Mus musculus Mettl17, Ribosome assembly protein METTL17, mitochondrial [Q3U2U7]

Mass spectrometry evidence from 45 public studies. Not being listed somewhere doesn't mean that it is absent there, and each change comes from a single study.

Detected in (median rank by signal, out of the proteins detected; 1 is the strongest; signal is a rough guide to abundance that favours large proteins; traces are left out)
  MIN6 cells: rank 2900 of 8300 (1 study)
  Th17 cells: rank 2900 of 6000 (1 study)
  colon epithelium (Mus musculus with Citrobacter rodentium): rank 3000 of 6300 (1 study)
  E0771 cells: rank 3000 of 6000 (1 study)
  cardiomyocytes: rank 3000 of 5800 (2 studies, 2600 to 3400)
  RAW264.7 cells: rank 3300 of 6200 (1 study)
  brown adipose tissue: rank 3600 of 6300 (2 studies, 2200 to 5100)
  embryonic stem cells: rank 4000 of 7500 (2 studies, 3600 to 4400)
  left ventricle: rank 3300 of 5000 (2 studies, 3200 to 3400)
  colon epithelial cells: rank 4200 of 7300 (2 studies, 3700 to 4600)
  immortalized bone marrow-derived macrophages: rank 4000 of 6300 (1 study)
  CGR8 cells: rank 3900 of 6000 (1 study)
  liver: rank 4800 of 8600 (6 studies, 3600 to 6300)
  BMA3.1A7 cells: rank 3800 of 5500 (1 study)
  CD4+ T cells: rank 4300 of 7100 (3 studies, 4100 to 4600)
  intestinal epithelial cells: rank 4500 of 7300 (1 study)
  CD8+ T cells: rank 4500 of 7100 (3 studies, 4100 to 4900)
  IMG microglial cells: rank 4600 of 7300 (1 study)
  cerebral cortex: rank 5200 of 8600 (1 study)
  ML-1 cells: rank 4700 of 7000 (1 study)
  embryo head: rank 4900 of 7400 (1 study)
  blood progenitor cells: rank 5300 of 8300 (1 study)
  B cells: rank 5100 of 7500 (1 study)
  thymus: rank 5500 of 8000 (1 study)
  kidney: rank 6400 of 11000 (1 study)
  primary neurons: rank 6300 of 9200 (1 study)
  brain: rank 7200 of 11000 (1 study)

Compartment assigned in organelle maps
  mitochondrion: E14TG2a cells

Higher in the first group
  FACS-sorted blood progenitor cells from mice; GATA-2 -77 enhancer mutant vs wild type: 1.5× (n=3)
  mouse embryonic fibroblasts and early iPSC colonies during reprogramming with Yamanaka factors; CYLD-deficient vs wild-type, day 4 of reprogramming: 1.9× (n=3)
  Percoll-purified mitochondria from hearts of mice; Lrpprc knockout vs control at 7 weeks of age: 1.9× (n=4)
  liver of mice; liver-specific Lonp1 knockout vs wild type: 3× (n=3)

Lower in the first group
  cultured Kras-driven mouse cancer cells (PMXS vector control line); 24 h starvation vs untreated: 1.5× (n=3)
  immortalized adult-derived mouse microglial (IMG) cells; LPS (24 h) vs untreated, in wild type cells: 1.7× (n=3)
  right ventricle of mice; Pkp2 conditional knockout vs control: 2.2× (n=5)

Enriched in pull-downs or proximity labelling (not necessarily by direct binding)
  streptavidin pull-downs of TurboID-biotinylated proteins from hippocampus-cortex of adult C57BL/6J mice expressing TurboID in neurons after 5 days of biotin in drinking water; BIN1 isoform 1-TurboID vs cytosolic TurboID proximity labeling: 2.1× (n=9)